Carbonate-extracted integral membrane proteins of adult mouse heart [1-269 of 1079]

Total membranes from adult mouse heart were washed with sodium carbonate at pH 11 to enrich integral membrane proteins. These were then solubilized, run briefly on a gel, digested with trypsin and analysed by LC-MS/MS. The study compared calcium pumps and exchangers across organs.

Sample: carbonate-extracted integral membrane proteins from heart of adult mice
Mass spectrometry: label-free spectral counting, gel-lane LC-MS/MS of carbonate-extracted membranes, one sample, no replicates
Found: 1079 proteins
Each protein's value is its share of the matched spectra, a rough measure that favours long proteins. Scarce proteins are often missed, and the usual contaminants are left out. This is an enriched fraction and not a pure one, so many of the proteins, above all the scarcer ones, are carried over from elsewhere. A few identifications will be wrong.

ADP/ATP translocase 1 (Slc25a4): 2.4%, annotated in: mitochondrion and membrane; Sarcoplasmic/endoplasmic reticulum calcium ATPase 2 (Atp2a2): 1.5%, annotated in: endoplasmic reticulum and sarcoplasmic reticulum membrane; NAD(P) transhydrogenase, mitochondrial (Nnt): 1.3%, annotated in: mitochondrion; Creatine kinase S-type, mitochondrial (Ckmt2): 1.1%, annotated in: mitochondrion; Myosin-6 (Myh6): 1.1%, annotated in: cytoplasm and myofibril; Cytochrome b-c1 complex subunit 1, mitochondrial (Uqcrc1): 0.97%, annotated in: mitochondrion; Non-selective voltage-gated ion channel VDAC1 (Vdac1): 0.95%, annotated in: mitochondrion and cell membrane; NADH-ubiquinone oxidoreductase 75 kDa subunit, mitochondrial (Ndufs1): 0.91%, annotated in: mitochondrion; MICOS complex subunit Mic60 (Immt): 0.86%, annotated in: mitochondrion; NADH dehydrogenase [ubiquinone] iron-sulfur protein 2, mitochondrial (Ndufs2): 0.76%, annotated in: mitochondrion; Solute carrier family 25 member 3 (Slc25a3): 0.75%, annotated in: mitochondrion; Ryanodine receptor 2 (Ryr2): 0.71%, annotated in: sarcoplasmic reticulum membrane; Cytochrome b-c1 complex subunit 2, mitochondrial (Uqcrc2): 0.68%, annotated in: mitochondrion; ATP synthase peripheral stalk subunit b, mitochondrial (Atp5pb): 0.68%, annotated in: mitochondrion; Spectrin alpha chain, erythrocytic 1 (Spta1): 0.67%, annotated in: cytoplasm and cytoskeleton; Carnitine O-palmitoyltransferase 1, muscle isoform (Cpt1b): 0.66%, annotated in: mitochondrion; Long-chain-fatty-acid--CoA ligase 1 (Acsl1): 0.66%, annotated in: mitochondrion and peroxisome; ATP synthase F(1) complex subunit alpha, mitochondrial (Atp5f1a): 0.65%, annotated in: mitochondrion and cell membrane; Cytochrome c oxidase subunit 2 (Mtco2): 0.63%, annotated in: mitochondrion; Band 3 anion transport protein (Slc4a1): 0.62%, annotated in: cell membrane and basolateral cell membrane; Ankyrin-1 (Ank1): 0.61%, annotated in: cytoplasm and cytoskeleton; 3-ketoacyl-CoA thiolase, mitochondrial (Acaa2): 0.61%, annotated in: mitochondrion; Electron transfer flavoprotein-ubiquinone oxidoreductase, mitochondrial (Etfdh): 0.59%, annotated in: mitochondrion; Sodium/potassium-transporting ATPase subunit alpha-1 (Atp1a1): 0.57%, annotated in: cell membrane and basolateral cell membrane; Spectrin beta chain, erythrocytic (Sptb): 0.56%, annotated in: cytoplasm and cytoskeleton.
Spectrin alpha chain, non-erythrocytic 1 (Sptan1): 0.56%, annotated in: cytoplasm and cytoskeleton; ATP synthase F(1) complex catalytic subunit beta, mitochondrial (Atp5f1b): 0.55%, annotated in: mitochondrion; Spectrin beta chain, non-erythrocytic 1 (Sptbn1): 0.53%, annotated in: cytoplasm and cytoskeleton; Electrogenic aspartate/glutamate antiporter SLC25A12, mitochondrial (Slc25a12): 0.47%, annotated in: mitochondrion; Dynamin-like GTPase OPA1, mitochondrial (Opa1): 0.47%, annotated in: mitochondrion; Cytochrome b-c1 complex subunit Rieske, mitochondrial (Uqcrfs1): 0.44%, annotated in: mitochondrion; Cytochrome c oxidase subunit 4 isoform 1, mitochondrial (Cox4i1): 0.44%, annotated in: mitochondrion; NADH dehydrogenase [ubiquinone] flavoprotein 1, mitochondrial (Ndufv1): 0.43%, annotated in: mitochondrion; Trifunctional enzyme subunit alpha, mitochondrial (Hadha): 0.43%, annotated in: mitochondrion; Very long-chain specific acyl-CoA dehydrogenase, mitochondrial (Acadvl): 0.4%, annotated in: mitochondrion; Filamin-A (Flna): 0.39%, annotated in: cytoplasm and cell cortex; NADH dehydrogenase [ubiquinone] 1 alpha subcomplex subunit 9, mitochondrial (Ndufa9): 0.39%, annotated in: mitochondrion; Cytochrome c1, heme protein, mitochondrial (Cyc1): 0.39%, annotated in: mitochondrion; Dystrophin (Dmd): 0.39%, annotated in: cell membrane and sarcolemma; Cytochrome c oxidase subunit 5B, mitochondrial (Cox5b): 0.38%, annotated in: mitochondrion; Mitochondrial inner membrane m-AAA protease component AFG3L2 (Afg3l2): 0.37%, annotated in: mitochondrion; Titin (Ttn): 0.37%, annotated in: cytoplasm and nucleus; NADH dehydrogenase [ubiquinone] 1 alpha subcomplex subunit 10, mitochondrial (Ndufa10): 0.36%, annotated in: mitochondrion; Collagen alpha-3(VI) chain (Col6a3): 0.36%; Hexokinase-2 (Hk2): 0.35%, annotated in: mitochondrion and cytoplasm; Trifunctional enzyme subunit beta, mitochondrial (Hadhb): 0.34%, annotated in: mitochondrion and endoplasmic reticulum; Electrogenic aspartate/glutamate antiporter SLC25A13, mitochondrial (Slc25a13): 0.34%, annotated in: mitochondrion; Mitochondrial 2-oxoglutarate/malate carrier protein (Slc25a11): 0.33%, annotated in: mitochondrion; ATP synthase peripheral stalk subunit d, mitochondrial (Atp5pd): 0.33%, annotated in: mitochondrion; Beta-globin (Hbb-bs): 0.32%.
Hexokinase-1 (Hk1): 0.32%, annotated in: mitochondrion and cytoplasm; Apoptosis-inducing factor 1, mitochondrial (Aifm1): 0.32%, annotated in: mitochondrion and cytoplasm; NADH dehydrogenase [ubiquinone] iron-sulfur protein 3, mitochondrial (Ndufs3): 0.32%, annotated in: mitochondrion; Succinate dehydrogenase [ubiquinone] flavoprotein subunit, mitochondrial (Sdha): 0.32%, annotated in: mitochondrion; 2-oxoglutarate dehydrogenase complex component E1 (Ogdh): 0.32%, annotated in: mitochondrion and nucleus; Endoplasmic reticulum chaperone BiP (Hspa5): 0.32%, annotated in: endoplasmic reticulum and melanosome; Glycerol-3-phosphate dehydrogenase, mitochondrial (Gpd2): 0.31%, annotated in: mitochondrion; Glyceraldehyde-3-phosphate dehydrogenase (Gapdh): 0.31%, annotated in: cytoplasm and cytosol; NADH dehydrogenase [ubiquinone] 1 alpha subcomplex subunit 13 (Ndufa13): 0.3%, annotated in: mitochondrion and nucleus; NADH dehydrogenase [ubiquinone] 1 beta subcomplex subunit 9 (Ndufb9): 0.3%, annotated in: mitochondrion; Sarcalumenin (Srl): 0.3%, annotated in: sarcoplasmic reticulum lumen and sarcoplasmic reticulum membrane; Actin, cytoplasmic 1 (Actb): 0.29%, annotated in: cytoplasm and cytoskeleton; Cytochrome c oxidase subunit 6C (Cox6c): 0.29%, annotated in: mitochondrion; Cytochrome b-c1 complex subunit 7 (Uqcrb): 0.28%, annotated in: mitochondrion; Mitochondrial carnitine/acylcarnitine carrier protein (Slc25a20): 0.28%, annotated in: mitochondrion; Acetyl-CoA acetyltransferase, mitochondrial (Acat1): 0.27%, annotated in: mitochondrion; Heat shock cognate 71 kDa protein (Hspa8): 0.27%, annotated in: cytoplasm and melanosome; Mitochondrial proton/calcium exchanger protein (Letm1): 0.27%, annotated in: mitochondrion; Desmin (Des): 0.26%, annotated in: cytoplasm and myofibril; Albumin (Alb): 0.26%, annotated in: secreted; NADH dehydrogenase [ubiquinone] 1 alpha subcomplex subunit 12 (Ndufa12): 0.26%, annotated in: mitochondrion; Non-selective voltage-gated ion channel VDAC2 (Vdac2): 0.26%, annotated in: mitochondrion and membrane; Carnitine O-palmitoyltransferase 2, mitochondrial (Cpt2): 0.25%, annotated in: mitochondrion; Calnexin (Canx): 0.24%, annotated in: endoplasmic reticulum and mitochondrion; NADH dehydrogenase [ubiquinone] flavoprotein 2, mitochondrial (Ndufv2): 0.24%, annotated in: mitochondrion.
NADH dehydrogenase [ubiquinone] 1 alpha subcomplex subunit 7 (Ndufa7): 0.24%, annotated in: mitochondrion; Myosin-4 (Myh4): 0.24%, annotated in: cytoplasm and myofibril; EH domain-containing protein 2 (Ehd2): 0.23%, annotated in: cell membrane and membrane; Aconitate hydratase, mitochondrial (Aco2): 0.23%, annotated in: mitochondrion; NADH dehydrogenase [ubiquinone] 1 beta subcomplex subunit 10 (Ndufb10): 0.23%, annotated in: mitochondrion; ADP/ATP translocase 2 (Slc25a5): 0.22%, annotated in: mitochondrion and membrane; Citrate synthase, mitochondrial (Cs): 0.22%, annotated in: mitochondrion; NADH dehydrogenase [ubiquinone] iron-sulfur protein 8, mitochondrial (Ndufs8): 0.22%, annotated in: mitochondrion; Prohibitin 1 (Phb1): 0.22%, annotated in: mitochondrion and nucleus; Sorting and assembly machinery component 50 homolog (Samm50): 0.22%, annotated in: mitochondrion and cytoplasm; Kinectin (Ktn1): 0.21%, annotated in: endoplasmic reticulum; Cytochrome c oxidase subunit NDUFA4 (Ndufa4): 0.21%, annotated in: mitochondrion; Calsequestrin-2 (Casq2): 0.21%, annotated in: sarcoplasmic reticulum lumen; ATP synthase F(1) complex subunit gamma, mitochondrial (Atp5f1c): 0.21%, annotated in: mitochondrion; Isocitrate dehydrogenase [NADP], mitochondrial (Idh2): 0.21%, annotated in: mitochondrion; Non-selective voltage-gated ion channel VDAC3 (Vdac3): 0.21%, annotated in: mitochondrion and membrane; NADH dehydrogenase [ubiquinone] 1 beta subcomplex subunit 6 (Ndufb6): 0.21%, annotated in: mitochondrion; Alpha-actinin-2 (Actn2): 0.2%, annotated in: cytoplasm and myofibril; Actin, aortic smooth muscle (Acta2): 0.2%, annotated in: cytoplasm and cytoskeleton; Prohibitin-2 (Phb2): 0.2%, annotated in: mitochondrion and cytoplasm; NADH dehydrogenase [ubiquinone] 1 beta subcomplex subunit 7 (Ndufb7): 0.2%, annotated in: mitochondrion; Plectin (Plec): 0.2%, annotated in: cytoplasm and cytoskeleton; ATP synthase F(0) complex subunit e, mitochondrial (Atp5me): 0.2%, annotated in: mitochondrion; NADH dehydrogenase [ubiquinone] 1 alpha subcomplex subunit 5 (Ndufa5): 0.2%, annotated in: mitochondrion; MICOS complex subunit Mic19 (Chchd3): 0.2%, annotated in: mitochondrion and cytoplasm.
Platelet glycoprotein 4 (Cd36): 0.2%, annotated in: cell membrane and apical cell membrane; Alpha globin 1 (Hba-a1): 0.19%; Mitofusin-1 (Mfn1): 0.19%, annotated in: mitochondrion; NADH-ubiquinone oxidoreductase chain 4 (Mtnd4): 0.19%, annotated in: mitochondrion; EH domain-containing protein 1 (Ehd1): 0.19%, annotated in: recycling endosome membrane and early endosome membrane; NADH dehydrogenase [ubiquinone] 1 alpha subcomplex subunit 8 (Ndufa8): 0.19%, annotated in: mitochondrion; Mitochondrial import receptor subunit TOM70 (Tomm70): 0.19%, annotated in: mitochondrion; Histidine-rich calcium-binding protein (Hrc): 0.19%; NADH dehydrogenase [ubiquinone] 1 subunit C2 (Ndufc2): 0.19%, annotated in: mitochondrion; Myoglobin (Mb): 0.18%, annotated in: cytoplasm and sarcoplasm; Amine oxidase [flavin-containing] B (Maob): 0.18%, annotated in: mitochondrion; NLR family member X1 (Nlrx1): 0.18%, annotated in: mitochondrion; MICOS complex subunit Mic27 (Apool): 0.18%, annotated in: mitochondrion; Tripartite motif-containing protein 72 (Trim72): 0.18%, annotated in: cell membrane and sarcolemma; ATP synthase F(0) complex subunit f, mitochondrial (Atp5mf): 0.18%, annotated in: mitochondrion; Mitochondrial carrier homolog 2 (Mtch2): 0.18%, annotated in: mitochondrion; 55 kDa erythrocyte membrane protein (Mpp1): 0.18%, annotated in: cell membrane and cell projection; Gap junction alpha-1 protein (Gja1): 0.18%, annotated in: cell membrane and cell junction; Iron-sulfur clusters transporter ABCB7, mitochondrial (Abcb7): 0.17%, annotated in: mitochondrion; ATPase family AAA domain-containing protein 3A (Atad3a): 0.17%, annotated in: mitochondrion; NADPH--cytochrome P450 reductase (Por): 0.17%, annotated in: endoplasmic reticulum; NADH dehydrogenase [ubiquinone] iron-sulfur protein 7, mitochondrial (Ndufs7): 0.17%, annotated in: mitochondrion; NADH-ubiquinone oxidoreductase chain 5 (Mtnd5): 0.17%, annotated in: mitochondrion; Protein 4.2 (Epb42): 0.17%, annotated in: cell membrane and cytoplasm; DnaJ homolog subfamily C member 11 (Dnajc11): 0.17%, annotated in: mitochondrion.
ATP synthase peripheral stalk subunit OSCP, mitochondrial (Atp5po): 0.17%, annotated in: mitochondrion; Cytochrome c oxidase subunit 5A, mitochondrial (Cox5a): 0.17%, annotated in: mitochondrion; Aspartate aminotransferase, mitochondrial (Got2): 0.17%, annotated in: mitochondrion and cell membrane; Myosin-binding protein C, cardiac-type (Mybpc3): 0.16%; CDGSH iron-sulfur domain-containing protein 1 (Cisd1): 0.16%, annotated in: mitochondrion; Cytochrome c, somatic (Cycs): 0.16%, annotated in: mitochondrion; Cytoskeleton-associated protein 4 (Ckap4): 0.16%, annotated in: endoplasmic reticulum and cell membrane; Elongation factor Tu, mitochondrial (Tufm): 0.16%, annotated in: mitochondrion; ATP synthase F(0) complex subunit g, mitochondrial (Atp5mg): 0.16%, annotated in: mitochondrion; Fatty acid synthase (Fasn): 0.16%, annotated in: cytoplasm and melanosome; Mitochondrial potassium channel ATP-binding subunit (Abcb8): 0.16%, annotated in: mitochondrion; Fructose-bisphosphate aldolase A (Aldoa): 0.16%, annotated in: cytoplasm and myofibril; Cytochrome b-c1 complex subunit 8 (Uqcrq): 0.16%, annotated in: mitochondrion; Dysferlin (Dysf): 0.16%, annotated in: cell membrane and sarcolemma; Stress-70 protein, mitochondrial (Hspa9): 0.16%, annotated in: mitochondrion and nucleus; Sodium/potassium-transporting ATPase subunit beta-1 (Atp1b1): 0.16%, annotated in: cell membrane and apical cell membrane; Sodium/potassium-transporting ATPase subunit alpha-2 (Atp1a2): 0.16%, annotated in: membrane and cell membrane; Stomatin (Stom): 0.16%, annotated in: cell membrane and cytoplasm; Isocitrate dehydrogenase (Idh3b): 0.16%; Tubulin beta-4B chain (Tubb4b): 0.15%, annotated in: cytoplasm and cytoskeleton; ATP-dependent 6-phosphofructokinase, muscle type (Pfkm): 0.15%, annotated in: cytoplasm and cell projection; Protein-cysteine N-palmitoyltransferase HHAT-like protein (Hhatl): 0.15%, annotated in: endoplasmic reticulum; ATP-binding cassette sub-family D member 3 (Abcd3): 0.15%, annotated in: peroxisome; Mitochondrial pyruvate carrier 2 (Mpc2): 0.15%, annotated in: mitochondrion; Protein 4.1 (Epb41): 0.15%, annotated in: nucleus and cytoplasm.
Striated muscle-specific serine/threonine-protein kinase (Speg): 0.15%, annotated in: nucleus; Myosin-9 (Myh9): 0.15%, annotated in: cytoplasm and cytoskeleton; Sodium/calcium exchanger 1 (Slc8a1): 0.15%, annotated in: cell membrane; Long-chain specific acyl-CoA dehydrogenase, mitochondrial (Acadl): 0.15%, annotated in: mitochondrion; Cytochrome c oxidase subunit 6B1 (Cox6b1): 0.15%, annotated in: mitochondrion; Transferrin receptor protein 1 (Tfrc): 0.15%, annotated in: cell membrane and melanosome; Guanine nucleotide-binding protein G(i) subunit alpha-2 (Gnai2): 0.15%, annotated in: cytoplasm and cytoskeleton; Endoplasmin (Hsp90b1): 0.14%, annotated in: endoplasmic reticulum and sarcoplasmic reticulum lumen; Cytochrome P450 2F2 (Cyp2f2): 0.14%, annotated in: endoplasmic reticulum and microsome membrane; NADH dehydrogenase [ubiquinone] iron-sulfur protein 4, mitochondrial (Ndufs4): 0.14%, annotated in: mitochondrion; Mitochondrial coenzyme A transporter SLC25A42 (Slc25a42): 0.14%, annotated in: mitochondrion; NADH dehydrogenase [ubiquinone] 1 alpha subcomplex subunit 11 (Ndufa11): 0.14%, annotated in: mitochondrion; Malate dehydrogenase, mitochondrial (Mdh2): 0.14%, annotated in: mitochondrion; Carboxylesterase 1D (Ces1d): 0.14%, annotated in: endoplasmic reticulum and cytoplasm; NADH dehydrogenase [ubiquinone] 1 alpha subcomplex subunit 6 (Ndufa6): 0.14%, annotated in: mitochondrion; Glycogen phosphorylase, muscle form (Pygm): 0.14%; Caveolae-associated protein 1 (Cavin1): 0.14%, annotated in: membrane and caveola; Dolichyl-diphosphooligosaccharide--protein glycosyltransferase subunit 1 (Rpn1): 0.14%, annotated in: endoplasmic reticulum; Glutathione S-transferase 3, mitochondrial (Mgst3): 0.14%, annotated in: mitochondrion; Fibrinogen beta chain (Fgb): 0.13%, annotated in: secreted; Medium-chain specific acyl-CoA dehydrogenase, mitochondrial (Acadm): 0.13%, annotated in: mitochondrion; Moesin (Msn): 0.13%, annotated in: cell membrane and cytoplasm; Glycerol kinase (Gk): 0.13%, annotated in: mitochondrion and nucleus; Mitochondrial brown fat uncoupling protein 1 (Ucp1): 0.13%, annotated in: mitochondrion; EH domain-containing protein 4 (Ehd4): 0.13%, annotated in: early endosome membrane and recycling endosome membrane.
NADH dehydrogenase [ubiquinone] 1 beta subcomplex subunit 8, mitochondrial (Ndufb8): 0.13%, annotated in: mitochondrion; NADH dehydrogenase [ubiquinone] 1 beta subcomplex subunit 4 (Ndufb4): 0.13%, annotated in: mitochondrion; Perilipin-4 (Plin4): 0.13%, annotated in: cell membrane and cytoplasm; Long-chain fatty acid transport protein 1 (Slc27a1): 0.13%, annotated in: cell membrane and mitochondrion; Phosphatidylinositol-3-phosphatase SAC1 (Sacm1l): 0.13%, annotated in: endoplasmic reticulum and Golgi; Dihydrolipoyllysine-residue acetyltransferase component of pyruvate dehydrogenase complex, mitochondrial (Dlat): 0.13%, annotated in: mitochondrion; NADH-cytochrome b5 reductase 3 (Cyb5r3): 0.13%, annotated in: endoplasmic reticulum and mitochondrion; Monocarboxylate transporter 1 (Slc16a1): 0.13%, annotated in: cell membrane and basolateral cell membrane; Mitochondrial pyruvate carrier 1 (Mpc1): 0.13%, annotated in: mitochondrion; Beta-enolase (Eno3): 0.13%, annotated in: cytoplasm; Protein NipSnap homolog 2 (Nipsnap2): 0.13%, annotated in: mitochondrion and cytoplasm; Mitochondrial inner membrane m-AAA protease component paraplegin (Spg7): 0.13%, annotated in: mitochondrion; Transmembrane protein 143 (Tmem143): 0.13%, annotated in: membrane; Pyruvate dehydrogenase E1 component subunit alpha, somatic form, mitochondrial (Pdha1): 0.13%, annotated in: mitochondrion; Sarcolemmal membrane-associated protein (Slmap): 0.13%, annotated in: cell membrane and sarcolemma; Collagen alpha-1(VI) chain (Col6a1): 0.12%, annotated in: secreted and extracellular space; Vinculin (Vcl): 0.12%, annotated in: cell membrane and cell junction; Tubulin alpha-1B chain (Tuba1b): 0.12%, annotated in: cytoplasm and cytoskeleton; NADH dehydrogenase [ubiquinone] 1 beta subcomplex subunit 11, mitochondrial (Ndufb11): 0.12%, annotated in: mitochondrion; Epoxide hydrolase 1 (Ephx1): 0.12%, annotated in: microsome membrane and endoplasmic reticulum; Integrin beta-1 (Itgb1): 0.12%, annotated in: cell membrane and cell projection; Succinate--CoA ligase [ADP-forming] subunit beta, mitochondrial (Sucla2): 0.12%, annotated in: mitochondrion; Junctophilin-2 (Jph2): 0.12%, annotated in: cell membrane and sarcoplasmic reticulum membrane; Fumarate hydratase, mitochondrial (Fh): 0.12%, annotated in: mitochondrion and cytoplasm; NADH-ubiquinone oxidoreductase chain 1 (Mtnd1): 0.12%, annotated in: mitochondrion.
NADH dehydrogenase [ubiquinone] iron-sulfur protein 5 (Ndufs5): 0.12%, annotated in: mitochondrion; Heat shock protein HSP 90-beta (Hsp90ab1): 0.12%, annotated in: cytoplasm and melanosome; Heat shock 70 kDa protein 12B (Hspa12b): 0.12%; 60 kDa heat shock protein, mitochondrial (Hspd1): 0.12%, annotated in: mitochondrion; Ras-related protein Rab-1A (Rab1a): 0.12%, annotated in: Golgi and endoplasmic reticulum; OCIA domain-containing protein 1 (Ociad1): 0.12%, annotated in: endosome; MICOS complex subunit MIC13 (Micos13): 0.12%, annotated in: mitochondrion; Integrin alpha-IIb (Itga2b): 0.12%, annotated in: membrane; Prostaglandin E synthase 2 (Ptges2): 0.12%, annotated in: Golgi and nucleus; Voltage-dependent calcium channel subunit alpha-2/delta-1 (Cacna2d1): 0.12%, annotated in: membrane and cell membrane; Aquaporin-1 (Aqp1): 0.12%, annotated in: cell membrane; Aldehyde dehydrogenase, mitochondrial (Aldh2): 0.12%, annotated in: mitochondrion; Carnitine O-acetyltransferase (Crat): 0.11%, annotated in: endoplasmic reticulum and peroxisome; Dipeptidase 1 (Dpep1): 0.11%, annotated in: apical cell membrane and cell projection; Complement C3 (C3): 0.11%, annotated in: secreted and cell surface; Cytochrome c oxidase subunit 6A2, mitochondrial (Cox6a2): 0.11%, annotated in: mitochondrion; Calreticulin (Calr): 0.11%, annotated in: endoplasmic reticulum and cytoplasm; Extended synaptotagmin-1 (Esyt1): 0.11%, annotated in: endoplasmic reticulum and cell membrane; Vimentin (Vim): 0.11%, annotated in: cytoplasm and cytoskeleton; Outer mitochondrial transmembrane helix translocase (Atad1): 0.11%, annotated in: mitochondrion and peroxisome; AarF domain-containing protein kinase 1 (Adck1): 0.11%, annotated in: mitochondrion; Desmoplakin (Dsp): 0.11%, annotated in: cell junction and desmosome; Serotransferrin (Tf): 0.11%, annotated in: secreted; Myomesin-2 (Myom2): 0.11%; Dihydrolipoyl dehydrogenase, mitochondrial (Dld): 0.11%, annotated in: mitochondrion and nucleus.
Flotillin-1 (Flot1): 0.11%, annotated in: cell membrane and endosome; Mitochondrial import receptor subunit TOM40 homolog (Tomm40): 0.11%, annotated in: mitochondrion; Complex I assembly factor ACAD9, mitochondrial (Acad9): 0.11%, annotated in: mitochondrion; ATP-binding cassette sub-family B member 10, mitochondrial (Abcb10): 0.11%, annotated in: mitochondrion; Pyruvate kinase PKM (Pkm): 0.11%, annotated in: cytoplasm and nucleus; NADH dehydrogenase [ubiquinone] iron-sulfur protein 6, mitochondrial (Ndufs6): 0.1%, annotated in: mitochondrion; Succinate dehydrogenase [ubiquinone] iron-sulfur subunit, mitochondrial (Sdhb): 0.1%, annotated in: mitochondrion; Protein disulfide-isomerase A3 (Pdia3): 0.1%, annotated in: endoplasmic reticulum and melanosome; Solute carrier family 12 member 7 (Slc12a7): 0.1%, annotated in: cell membrane; Apolipoprotein A-I (Apoa1): 0.1%, annotated in: secreted; Basigin (Bsg): 0.1%, annotated in: cell membrane and photoreceptor inner segment; Neutral cholesterol ester hydrolase 1 (Nceh1): 0.1%, annotated in: cell membrane and microsome; Succinate dehydrogenase cytochrome b560 subunit, mitochondrial (Sdhc): 0.1%, annotated in: mitochondrion; B-cell receptor-associated protein 31 (Bcap31): 0.1%, annotated in: endoplasmic reticulum; Macrophage mannose receptor 1 (Mrc1): 0.1%, annotated in: endosome membrane and cell membrane; Aminopeptidase N (Anpep): 0.099%, annotated in: cell membrane; Coiled-coil domain-containing protein 90B, mitochondrial (Ccdc90b): 0.099%, annotated in: mitochondrion; Hydroxyacyl-coenzyme A dehydrogenase, mitochondrial (Hadh): 0.099%, annotated in: mitochondrion and nucleus; Mitochondrial Rho GTPase 1 (Rhot1): 0.099%, annotated in: mitochondrion; Basement membrane-specific heparan sulfate proteoglycan core protein (Hspg2): 0.099%, annotated in: secreted and extracellular space; Electron transfer flavoprotein subunit alpha, mitochondrial (Etfa): 0.099%, annotated in: mitochondrion; Saccharopine dehydrogenase-like oxidoreductase (Sccpdh): 0.099%; NADH dehydrogenase [ubiquinone] 1 beta subcomplex subunit 5, mitochondrial (Ndufb5): 0.099%, annotated in: mitochondrion; Transforming protein RhoA (Rhoa): 0.099%, annotated in: cell membrane and cytoplasm; 2,4-dienoyl-CoA reductase [(3E)-enoyl-CoA-producing], mitochondrial (Decr1): 0.099%, annotated in: mitochondrion.
Guanine nucleotide-binding protein G(I)/G(S)/G(T) subunit beta-2 (Gnb2): 0.099%, annotated in: cytoplasm and perinuclear region; Ras-related protein Rab-14 (Rab14): 0.099%, annotated in: recycling endosome and early endosome membrane; Adipocyte plasma membrane-associated protein (Apmap): 0.099%, annotated in: membrane; Golgi apparatus protein 1 (Glg1): 0.099%, annotated in: cell membrane and Golgi; Leucyl-cystinyl aminopeptidase (Lnpep): 0.095%, annotated in: cell membrane and endomembrane system; Mitochondrial import inner membrane translocase subunit TIM50 (Timm50): 0.095%, annotated in: mitochondrion; Glypican-1 (Gpc1): 0.095%, annotated in: cell membrane and endosome; Guanine nucleotide-binding protein G(s) subunit alpha isoforms XLas (Gnas): 0.095%, annotated in: cell membrane and apical cell membrane; Integrin alpha-7 (Itga7): 0.095%, annotated in: membrane; 1-acyl-sn-glycerol-3-phosphate acyltransferase gamma (Agpat3): 0.095%, annotated in: endoplasmic reticulum and nucleus; Sulfide:quinone oxidoreductase, mitochondrial (Sqor): 0.095%, annotated in: mitochondrion; Aspartyl/asparaginyl beta-hydroxylase (Asph): 0.095%, annotated in: endoplasmic reticulum and sarcoplasmic reticulum membrane; Ceruloplasmin (Cp): 0.095%, annotated in: secreted; Flotillin-2 (Flot2): 0.095%, annotated in: cell membrane and membrane; Carnitine O-palmitoyltransferase 1, liver isoform (Cpt1a): 0.095%, annotated in: mitochondrion; Cytochrome c oxidase subunit 1 (Mtco1): 0.095%, annotated in: mitochondrion; Creatine kinase M-type (Ckm): 0.095%, annotated in: cytoplasm; Clathrin heavy chain 1 (Cltc): 0.09%, annotated in: cytoplasmic vesicle membrane and membrane; Dolichyl-diphosphooligosaccharide--protein glycosyltransferase subunit 2 (Rpn2): 0.09%, annotated in: endoplasmic reticulum.

Proteins of the mitochondrial inner membrane dominate, led by the ADP/ATP translocase and respiratory chain subunits, as expected for the mitochondria-rich heart. The cardiac calcium-handling proteins SERCA2 and ryanodine receptor 2 rank near the top. Erythrocyte membrane proteins (band 3, erythroid spectrins, ankyrin-1) and beta-globin come from blood in the tissue.